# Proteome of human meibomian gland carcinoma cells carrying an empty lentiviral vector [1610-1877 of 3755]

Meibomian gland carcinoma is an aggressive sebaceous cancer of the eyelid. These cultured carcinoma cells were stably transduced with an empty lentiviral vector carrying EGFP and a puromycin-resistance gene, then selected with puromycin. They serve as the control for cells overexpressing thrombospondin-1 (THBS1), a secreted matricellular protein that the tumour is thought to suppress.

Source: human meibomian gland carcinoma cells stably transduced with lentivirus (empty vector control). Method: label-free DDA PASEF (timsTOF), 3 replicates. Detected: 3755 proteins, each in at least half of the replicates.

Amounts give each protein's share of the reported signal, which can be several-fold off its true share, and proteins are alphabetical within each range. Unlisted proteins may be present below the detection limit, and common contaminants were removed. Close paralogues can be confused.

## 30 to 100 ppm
ABHD10; ABHD14B; ABI1; ACP2; ACTG1; ACTL6A; ACTR10; ADA; ADAM10.
ADGRE5; ADI1; ADPRS; ADRM1; ADSL; AFAP1; AK5; ALDH1A3; AMPD2.
ANKRD17; APPL1; ARFGEF2; ARHGEF7; ARMT1; ASL; ATAD1; ATG3; ATP5MG.
ATXN10; ATXN2; BCL2L13; BLVRA; BPNT2; BRIX1; CAAP1; CACNA2D1; CASK.
CBR3; CBS; CBX1; CCAR2; CCDC22; CELF1; CHMP5; CMAS; CMBL.
CNOT1; COL12A1; COL3A1; COPG2; COPS7A; CPSF7; CRKL; CSK; CTBP1.
CTBP2; CTSL; CUL3; CYB5B; CYB5R1; CYBRD1; CYP1B1; DCK; DCPS.
DDRGK1; DDX18; DHCR24; DNAJB1; DNAJC8; DYNLT1; EEF1E1; EIF2B4; ENDOD1.
ENO2; EPN1; EPS15L1; ERLEC1; EWSR1; EXOC4; FKBP11; FKBP7; FRMD6.
FXR2; GAPVD1; GAR1; GIGYF2; GIPC1; GIT2; GMFB; GNA13; GNAI3.
GNAQ; GNAS; GNS; GPS1; GTF2I; GTPBP4; H1-0; H1-4; H1-5.
H6PD; HBS1L; HCFC1; HDGFL2; HEBP2; HIBCH; HMOX2; HNRNPLL; HOOK3.
HSD17B11; HSDL2; HSPBP1; IDE; IFIT2; ITGB5; KCTD12; KDSR; KIFBP.
LAMB1; LAMTOR1; LAMTOR3; LANCL1; LSM12; M6PR; MAGED2; MAP2K1; MEMO1.
MMP14; MMUT; MOB1A; MT2A; MYO1D; MYO9B; NAA50; NAPG; NBAS.
NDUFB7; NDUFB9; NECAP2; NFIX; NIFK; NOC3L; NOP2; NOTCH2; NTMT1.
NUDCD3; NUP107; NUP133; NUP205; NUP214; NUP62; OSBPL8; OSTF1; PABPN1.
PARP9; PDXDC1; PFAS; PGAM5; PIGK; PITPNA; PKN2; PLBD2; PLCD1.
PLPP3; PMM2; PMPCB; PNN; PNPT1; PODXL; PPIC; PPIL1; PPM1G.
PPP2CA; PPP4C; PPP6R3; PRKAG1; PRMT5; PRPF6; PRPSAP1; PSMA2; PSMA4.
PSMB3; PTPN23; PTRH2; Uncharacterized protein FLJ45252 (Q6ZSR9); RAB35; RAB5A; RAB5B; RAB8A; RAP1A.
RBM12; RBM14; RBM4; RDH14; RIC8A; RMDN1; RNPS1; RPE; RPL28.
RPL34; RPS6KA3; RRAGC; RTCA; SART1; SART3; SCAMP1; SCAMP3; SDF2L1.
SEC61B; SEH1L; SEPTIN6; SKIC2; SLC16A3; SMARCC2; SMC2; SMC4; SMS.
SMU1; SNRPA1; SNRPB2; SNRPC; SNX12; SNX18; SON; SORD; SP100.
SPTLC1; SPTLC2; SRSF3; SRSF6; SSBP1; STAM2; STEAP3; STRN; STX7.
SUMF2; TAOK3; TAP2; TAX1BP3; TBCA; TBL1XR1; TBL3; TCERG1; THBS4.
TM9SF4; TMED1; TMEM214; TMPO; TMTC3; TNPO2; TNPO3; TNS3; TP53BP1.
TPMT; TRA2B; TRAM1; TRIP11; TUBAL3; TXNDC9; UBE2D3; UBE3C; UQCRH.
UROD; VAC14; VTA1; WASHC4; WDR18; YAP1; ZNF207.